# ytzG (Uncharacterized RNA pseudouridine synthase YtzG) in Bacillus subtilis [O32068]

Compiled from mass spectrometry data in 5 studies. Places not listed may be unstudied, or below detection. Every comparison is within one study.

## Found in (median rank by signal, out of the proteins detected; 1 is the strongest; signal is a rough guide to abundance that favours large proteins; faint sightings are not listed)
cultured cells [no. 940 of 1700 (4 studies, 870 to 1000)]
pellicle biofilm [no. 1400 of 2500 (1 study)]

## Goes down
Bacillus subtilis PY79 wild-type cells; 3% ethanol (60 min) vs untreated: 1.8-fold (n=3)
Bacillus subtilis PY79 cells with stop codons in rsbRA and rsbS and deletion of other stressosome components; 3% ethanol (60 min) vs untreated, in rsbRA/rsbS stop-codon strain: 1.5-fold (n=3)